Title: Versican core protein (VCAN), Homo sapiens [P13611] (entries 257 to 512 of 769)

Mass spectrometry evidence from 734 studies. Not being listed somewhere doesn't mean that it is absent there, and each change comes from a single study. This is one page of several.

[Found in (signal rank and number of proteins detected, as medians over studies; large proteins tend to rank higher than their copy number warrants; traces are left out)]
* paraganglioma: #1500 of 3500 (1 study)
* stem cell-derived cerebral organoids: #1900 of 5600 (1 study)
* lung alveoli: #1100 of 1700 (1 study)
* A549 cells: #2100 of 6500 (9 studies, middle half 1600 to 4400)
* gastric tumor tissue: #1000 of 1500 (1 study)
* skeletal muscle: #1600 of 3700 (6 studies, 1100 to 2600)
* iPSC-derived cardiomyocytes: #1800 of 4600 (8 studies, middle half 620 to 2900)
* Hs 578T cells: #2000 of 5600 (2 studies, 1700 to 2200)
* JHOC-5 cells: #1900 of 5100 (1 study)
* myoblasts: #1500 of 3400 (1 study)
* Huh7 cells (Homo sapiens with Zika virus): #1200 of 1800 (1 study)
* thrombus: #1300 of 2300 (1 study)
* kidney tubulointerstitium: #2200 of 6800 (1 study)
* NUGC-4 cells: #1300 of 2300 (1 study)
* myoblasts (Homo sapiens with Zika virus): #1600 of 3300 (1 study)
* exocrine pancreas: #2300 of 6700 (1 study)
* ileum: #1700 of 3500 (1 study)
* mesenchymal stem cells: #2200 of 6300 (3 studies, 650 to 2300)
* RPE1 cells: #1500 of 3000 (5 studies, 260 to 2300)
* stem cell-derived islets: #1900 of 4700 (1 study)
* induced neurons: #2500 of 7600 (3 studies, 1900 to 2900)
* thyroid: #1200 of 1900 (1 study)
* tumor interstitial fluid: #1400 of 2200 (1 study)
* A549 cells (Homo sapiens with Simian adenovirus Y25 with Severe acute respiratory syndrome coronavirus 2): #2300 of 6400 (1 study)
* bone marrow stromal cells: #1500 of 2800 (2 studies, 670 to 2400)
* pelvis bone marrow: #2200 of 5500 (1 study)
* iPSC-derived myoblasts: #2200 of 5700 (1 study)
* pluripotent stem cell-derived neurons: #1900 of 4100 (1 study)
* MRC-5 cells: #1800 of 3600 (2 studies, 870 to 2700)
* MRC-5 cells (Homo sapiens with Simian adenovirus Y25 with Severe acute respiratory syndrome coronavirus 2): #2300 of 5900 (1 study)
* SNU-387 cells: #2400 of 6300 (2 studies, 1800 to 3000)
* cultured adipocytes: #2300 of 6000 (1 study)
* melanoma tumor: #1600 of 2700 (1 study)
* germinal vesicle oocytes: #2300 of 6000 (1 study)
* AML blasts: #2100 of 5000 (1 study)
* A549-ACE2 cells: #2400 of 6000 (2 studies, 1600 to 3100)
* NUGC cells: #1500 of 2200 (1 study)
* KGN cells: #2100 of 4600 (2 studies, 1600 to 2600)
* kidney cortex: #2100 of 4600 (2 studies, 2000 to 2300)
* skeletal muscle fibers: #1800 of 3200 (1 study)
* iPS cells: #2700 of 7100 (2 studies, 2300 to 3100)
* A549-ACE2 cells (Homo sapiens with Severe acute respiratory syndrome coronavirus 2): #2500 of 6000 (2 studies, 2200 to 2700)
* aortic smooth muscle cells: #2300 of 5300 (1 study)
* internal thoracic artery endothelial cells: #1800 of 3000 (1 study)
* olfactory neuroepithelial cells: #1800 of 2900 (1 study)
* ReN-derived astrocytes: #1600 of 2300 (1 study)
* right ventricle myocardium: #1700 of 2600 (1 study)
* cardiac endothelial cells: #3100 of 8400 (1 study)
* glioma stem cells: #3100 of 8500 (2 studies, 2100 to 4100)
* CuFi-5 cells: #2100 of 3700 (1 study)
* articular chondrocytes: #2900 of 7200 (1 study)
* SF188 cells: #1900 of 2800 (1 study)
* blastocyst: #2700 of 5800 (1 study)
* iPSC-derived astrocytes (Homo sapiens with JC polyomavirus): #3100 of 7600 (1 study)
* liver endothelial cells: #3300 of 8400 (1 study)
* bone marrow mesenchymal stromal cells: #2500 of 4800 (2 studies, 1100 to 4000)
* iPSC-derived neurons: #3200 of 7500 (4 studies, 2300 to 3800)
* colorectal adenoma: #2600 of 5200 (2 studies, 2000 to 3300)
* ChiPS4 cells: #2300 of 3900 (1 study)
* NCI-H1650 cells: #2200 of 3300 (1 study)
* fibroblasts: #3000 of 6000 (2 studies, 1500 to 4400)
* Merkel cell carcinoma xenograft tumor (Homo sapiens with Mus musculus): #4000 of 11000 (1 study)
* spleen: #2200 of 3200 (1 study)
* vertebra bone marrow: #2900 of 5400 (1 study)
* SH-SY5Y cells: #3600 of 8400 (5 studies, 2500 to 5900)
* lung endothelial cells: #3600 of 8500 (1 study)
* SUM159PT cells: #2900 of 5300 (1 study)
* A-498 cells: #2900 of 5300 (2 studies, 1100 to 4700)
* aortic endothelial cells: #3800 of 8600 (1 study)
* A2780 cells: #2900 of 4900 (1 study)
* HEK293 cells: #3500 of 7200 (9 studies, middle half 2300 to 5400)
* transplanted colon organoids: #2900 of 4700 (1 study)
* DAOY cells: #3500 of 7000 (1 study)
* A549-ACE2 cells (Homo sapiens with Severe acute respiratory syndrome-related coronavirus): #3200 of 5700 (1 study)
* peripheral blood leukemia cells: #3100 of 5600 (2 studies, 3000 to 3300)
* GSC456 glioblastoma stem cells: #3600 of 7000 (1 study)
* iPSC-derived macrophages: #4100 of 9100 (1 study)
* lung microvascular endothelial cells: #2900 of 4600 (1 study)
* SNU-423 cells: #3500 of 6600 (1 study)
* 2-cell embryo: #3400 of 6100 (1 study)
* SKOV3-IP1 cells: #3500 of 6300 (1 study)
* peripheral blood AML blasts: #3300 of 5500 (1 study)
* pluripotent stem cells: #3400 of 5600 (1 study)
* IGROV1 cells: #3200 of 5200 (1 study)
* TIG-3 cells: #3700 of 6700 (1 study)
* DKFZ-BT66 cells: #3500 of 5700 (1 study)
* colon organoids: #3800 of 6800 (1 study)
* pericytes (Homo sapiens with Severe acute respiratory syndrome coronavirus 2): #3700 of 6500 (1 study)
* giant cell tumor of bone cells: #3900 of 7000 (1 study)
* pericytes (Homo sapiens with Human immunodeficiency virus 1 with Severe acute respiratory syndrome coronavirus 2): #3700 of 6500 (1 study)
* kidney endothelial cells: #4300 of 8500 (1 study)
* Ishikawa cells: #3900 of 6800 (1 study)
* HMC3 cells: #4300 of 8200 (1 study)
* iPSC-derived neural cells: #4400 of 8300 (1 study)
* skin tumor: #3900 of 6500 (1 study)
* SIG-M5 cells: #3700 of 5800 (1 study)
* HepG2 cells: #4000 of 6500 (2 studies, 1900 to 6000)
* Calu-3 cells (Homo sapiens with Severe acute respiratory syndrome coronavirus 2): #4300 of 7400 (1 study)
* LGG275 astrocytoma cells: #3600 of 5300 (1 study)
* mesangial cells: #4100 of 6800 (1 study)
* trophectoderm-like cells: #4700 of 8600 (1 study)
* 1321N1 cells: #5200 of 11000 (1 study)
* HUVEC: #4800 of 8900 (2 studies, 4400 to 5200)
* induced hepatocytes: #4000 of 5900 (1 study)
* pericytes: #4200 of 6500 (1 study)
* iPSC-derived dopaminergic neurons: #4900 of 8800 (1 study)
* fibroblasts (Homo sapiens with Murine respirovirus): #4500 of 7300 (1 study)
* Huh7 cells: #4900 of 8200 (5 studies, 1200 to 5800)
* A375 cells: #5200 of 9000 (1 study)
* LX-2 cells: #4700 of 7300 (2 studies, 4500 to 4800)
* colon goblet cells: #4500 of 6800 (1 study)
* QBI-293 cells: #4700 of 7000 (1 study)
* Mast97 cells: #5300 of 8700 (1 study)
* MAST109 cells: #5400 of 8700 (1 study)
* KCNR cells: #5400 of 8700 (1 study)
* LS180 cells: #6100 of 11000 (1 study)
* COR-L24 cells: #5500 of 8500 (1 study)
* iPSC-derived neuronal cells: #5300 of 7600 (1 study)

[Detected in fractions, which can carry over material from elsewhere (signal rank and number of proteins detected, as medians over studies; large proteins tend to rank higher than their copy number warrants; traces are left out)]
* HEK293T cells, extracellular vesicles: #1 of 2100 (3 studies, 1 to 890)
* AsPC-1 cells, culture medium: #2 of 1300 (1 study)
* iPSC-derived cardiomyocytes, culture medium: #4 of 1500 (1 study)
* prefrontal cortex, small extracellular vesicles: #3 of 510 (1 study)
* Brodmann area 39 cortex, sarkosyl-insoluble fraction: #7 of 1200 (1 study)
* hTERT-RPE1 cells, culture medium: #5 of 540 (1 study)
* aorta, whole extract: #9 of 1200 (1 study)
* cingulate gyrus, sarkosyl-insoluble fraction: #10 of 1100 (1 study)
* 1411H cells, culture medium: #10 of 990 (1 study)
* aortic valve, core matrisome extract: #11 of 740 (1 study)
* aorta, anion exchange late peak: #14 of 1200 (1 study)
* aorta, anion exchange early peak: #16 of 1200 (1 study)
* mesenchymal stem cells, culture medium: #15 of 950 (1 study)
* T24 cells, extracellular matrix: #15 of 880 (1 study)
* mesenchymal stromal cells, extracellular vesicles: #24 of 2200 (1 study)
* adipose-derived stem cells, culture medium: #14 of 700 (1 study)
* Expi293F cells, extracellular vesicles: #31 of 2900 (1 study)
* HEK293T cells, culture medium: #23 of 1600 (1 study)
* white matter, extracellular vesicles: #37 of 3500 (1 study)
* cerebral cortex, synaptosomes: #20 of 840 (1 study)
* engineered vascular tissue, ECM-enriched extract (guanidine): #63 of 7800 (1 study)
* engineered vascular tissue, soluble extract: #65 of 8100 (1 study)
* spinal cord, insoluble fraction: #19 of 690 (1 study)
* bone marrow mesenchymal stromal cells, culture medium: #26 of 1100 (2 studies, 22 to 29)
* hippocampus, RIPA buffer extract: #53 of 4200 (1 study)
* breast fibroblasts, extracellular vesicles: #31 of 1100 (1 study)
* medulloblastoma cell lines, extracellular vesicles: #13 of 180 (1 study)
* dermal fibroblasts, microfibrils: #16 of 270 (1 study)
* cardiac progenitor cells, extracellular vesicles: #32 of 960 (2 studies, 23 to 40)
* dermal fibroblasts, culture medium: #24 of 540 (3 studies, 13 to 100)
* ASC52telo cells, extracellular vesicles: #64 of 3700 (1 study)
* hippocampus, lysis buffer extract: #71 of 4300 (1 study)
* SUIT-2 cells, culture medium: #48 of 1900 (1 study)
* glioblastoma cells, culture medium: #58 of 2400 (1 study)
* brain microvascular endothelial cells, extracellular vesicles: #49 of 1500 (1 study)
* frontal cortex, aggregate-depleted supernatant: #50 of 1500 (1 study)
* vascular smooth muscle cells, extracellular matrix: #28 of 480 (1 study)
* ascites, extracellular vesicles: #56 of 1600 (2 studies, 42 to 71)
* induced pluripotent stem cells, culture medium: #56 of 1600 (1 study)
* HPDE cells, culture medium: #65 of 2000 (1 study)
* cancer-associated fibroblasts, culture medium: #71 of 2300 (2 studies, 66 to 76)
* blood vessel organoids, secretome: #34 of 510 (1 study)
* cerebral cortex, synaptoneurosomes: #120 of 5400 (1 study)
* pancreatic stellate cells, cell surface: #68 of 1800 (1 study)
* bone marrow mesenchymal stem cells, culture medium: #45 of 760 (2 studies, 44 to 46)
* 3D bone model, culture medium: #78 of 2300 (1 study)
* LN-229 cells, culture medium: #23 of 200 (1 study)
* brain microvascular endothelial cells, extracellular vesicles (Homo sapiens with Escherichia coli): #59 of 1200 (1 study)
* middle frontal gyrus, membranes: #71 of 1700 (1 study)
* atherosclerotic plaque, culture medium: #39 of 470 (1 study)
* aorta, heparin cation exchange peak: #81 of 1900 (1 study)
* adipose-derived mesenchymal stromal cells, culture medium: #56 of 870 (4 studies, 28 to 150)
* glioma cells, extracellular vesicles: #61 of 980 (1 study)
* carotid atherosclerotic plaque, extracellular vesicles: #64 of 980 (2 studies, 40 to 89)
* palmar fascia, culture medium: #25 of 140 (1 study)
* amniotic mesenchymal stem cells, culture medium: #68 of 970 (1 study)
* stem cells from human exfoliated deciduous teeth, culture medium: #110 of 2100 (1 study)
* placenta, extracellular matrix: #78 of 1100 (1 study)
* angular gyrus, Sarkosyl-soluble fraction: #170 of 4000 (1 study)
* PC-3 cells, extracellular vesicles: #70 of 670 (1 study)
* spinal cord, synaptoneurosomes: #200 of 5500 (1 study)
* angular gyrus, sarkosyl-insoluble fraction: #240 of 7500 (1 study)
* osteochondral explant culture medium, culture medium: #59 of 450 (1 study)
* dermis, guanidine-extractable matrix: #33 of 140 (1 study)
* dental pulp stem cells, culture medium: #140 of 2300 (1 study)
* subventricular zone, extracellular matrix: #77 of 700 (1 study)
* palmar fascia, decellularized extracellular matrix: #66 of 430 (1 study)
* synovial fluid, depleted of abundant proteins: #60 of 350 (1 study)
* retina, lysis buffer extract: #220 of 4400 (1 study)
* A549 cells, culture medium: #120 of 1400 (3 studies, 21 to 530)
* HCT116 cells, culture medium: #160 of 2400 (2 studies, 100 to 230)
* brain, sarkosyl-insoluble fraction: #170 of 2500 (1 study)
* cerebrospinal fluid, extracellular vesicles: #120 of 1300 (1 study)
* dermis, salt-extractable matrix: #87 of 640 (1 study)
* dermal fibroblasts, extracellular matrix: #130 of 1400 (1 study)
* MOLM-14 cells, extracellular vesicles: #190 of 2800 (1 study)
* endometrial stromal cells, culture medium: #89 of 620 (1 study)
* lung, extracellular matrix: #64 of 320 (1 study)
* myotubes, culture medium: #180 of 2500 (1 study)
* frontal cortex, sarkosyl-insoluble fraction: #140 of 1400 (2 studies, 56 to 220)
* iPSC-derived cardiac fibroblast matrix, decellularized extracellular matrix: #290 of 5700 (1 study)
* endometrial tumor, extracellular vesicles: #120 of 900 (1 study)
* vitreous humor, depleted of abundant proteins: #56 of 210 (1 study)
* iPSC-derived astrocytes, culture medium: #220 of 3100 (1 study)
* adipose-derived mesenchymal stem cells, culture medium: #64 of 270 (1 study)
* HCC4006 cells, culture medium: #110 of 850 (1 study)
* Man-13 embryonic stem cells, culture medium: #190 of 2300 (1 study)
* prefrontal cortex, large extracellular vesicles: #130 of 1100 (1 study)
* H3255 cells, culture medium: #120 of 840 (1 study)
* T128 cells, cell surface: #220 of 2800 (1 study)
* adipocytes, culture medium: #170 of 1600 (1 study)
* HCT116 cells, extracellular vesicles: #180 of 1800 (1 study)
* NB-19 cells, culture medium: #120 of 750 (1 study)
* HEK293 cells, culture medium: #210 of 1900 (2 studies, 160 to 260)
* cerebral cortex, microvessels: #370 of 6100 (1 study)
* LN-308 cells, culture medium: #160 of 1100 (1 study)
* frontal cortex, high-speed pellet: #160 of 1100 (1 study)
* H1975 cells, culture medium: #150 of 920 (2 studies, 140 to 160)
* brain, total lysate: #170 of 1100 (1 study)
* frontal cortex, extracellular matrix: #160 of 900 (1 study)
* lung scaffold, decellularized extracellular matrix: #120 of 480 (1 study)
* ascites, depleted of abundant proteins: #110 of 420 (1 study)
* keratinocytes, culture medium: #180 of 1200 (1 study)
* nasal epithelial cells, mucus: #350 of 4000 (1 study)
* RPE1 cells, DNA-protein cross-links: #260 of 2200 (1 study)
* lung, extracellular vesicles: #250 of 1800 (1 study)
* hippocampus, extracellular vesicles: #170 of 870 (1 study)
* brain, extracellular vesicles: #300 of 2400 (2 studies, 140 to 460)
* skin fibroblasts, extracellular vesicles: #140 of 520 (1 study)
* cerebrospinal fluid, depleted of abundant proteins: #170 of 750 (3 studies, 160 to 180)
* bronchial epithelial cells, mucus: #390 of 4000 (1 study)
* omentum, extracellular matrix: #170 of 730 (1 study)
* Kelly cells, culture medium: #160 of 690 (1 study)
* LAPC-4 cells, extracellular vesicles: #470 of 5600 (1 study)
* skin, soluble ECM extract: #170 of 700 (1 study)
* fibroblasts, culture medium: #200 of 970 (2 studies, 110 to 300)
* blood plasma, extracellular vesicles: #230 of 1200 (2 studies, 190 to 270)
* pancreatic ductal adenocarcinoma cells, secretome: #390 of 3100 (1 study)
* amniotic fluid, extracellular vesicles: #410 of 3400 (3 studies, 160 to 500)
* 786-O cells, extracellular vesicles: #190 of 690 (1 study)
* kidney organoids, cellular fraction: #470 of 4100 (1 study)
* skin, cellular extract: #280 of 1500 (1 study)
* cerebral cortex, insoluble fraction: #260 of 1200 (1 study)
* MCF-12F cells, mitochondria: #360 of 2100 (1 study)
* leukocyte- and platelet-rich fibrin, culture medium: #240 of 900 (1 study)
* kidney organoids, extracellular matrix: #480 of 3500 (1 study)
* substantia nigra pars compacta, neuromelanin granules: #280 of 1200 (1 study)
* prefrontal cortex, extracellular vesicles: #230 of 820 (1 study)
* HEK293 cells, extracellular vesicles: #230 of 770 (1 study)
* brain microvessels, microvessels: #340 of 1600 (1 study)
* pancreatic stellate cells, culture medium: #420 of 2100 (1 study)
* H2228 cells, culture medium: #340 of 1300 (1 study)
* blood plasma, depleted of abundant proteins: #440 of 2200 (3 studies, 200 to 780)
* MDA-MB-231 cells, extracellular vesicles: #430 of 2000 (2 studies, 340 to 510)
* brain microvascular endothelial cells, culture medium: #400 of 1700 (1 study)
* MHCCLM3 cells, extracellular vesicles: #380 of 1500 (1 study)
* fetal cortex cerebroids, cellular CHAPS-soluble fraction: #550 of 2700 (1 study)
* PANC-1 cells, extracellular vesicles: #540 of 2500 (1 study)